== slyX (Protein SlyX), Escherichia coli ==

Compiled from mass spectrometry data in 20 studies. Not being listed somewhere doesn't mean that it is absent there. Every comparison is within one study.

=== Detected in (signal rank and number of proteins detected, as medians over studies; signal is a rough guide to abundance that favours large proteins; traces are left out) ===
cultured cells  rank 1200 of 2100 (18 studies, middle half 860 to 1300)
cultured cells (Escherichia coli with Escherichia phage hildybeyeler)  rank 1400 of 2400 (1 study)

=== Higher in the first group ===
valine added vs no addition, editing-deficient IleRS, in Escherichia coli K-12 cells: 1.8-fold (n=4)
norvaline added vs no addition, editing-deficient IleRS, in Escherichia coli K-12 cells: 1.9-fold (n=4)
nitroxoline-resistant mutant M7 vs wild type, in Escherichia coli ATCC 25922 grown to early stationary phase in Mueller-Hinton broth: 2-fold (n=4)
nitroxoline-resistant mutant M10 vs wild type, in Escherichia coli ATCC 25922 grown to early stationary phase in Mueller-Hinton broth: 2.3-fold (n=4)
tolC ybjP double deletion vs wild type, exponential phase, in Escherichia coli BW25113 cells grown in Mueller Hinton broth, exponential phase: 1.8-fold (n=3)

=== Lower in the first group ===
human serum vs RPMI medium, 2 h, in Escherichia coli clinical strain MS14387 cells: 2.6-fold (n=6)

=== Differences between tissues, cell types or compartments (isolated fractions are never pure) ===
outer membrane vesicles vs parent whole bacteria, in Escherichia coli cultured cells: 2.6-fold higher (n=3)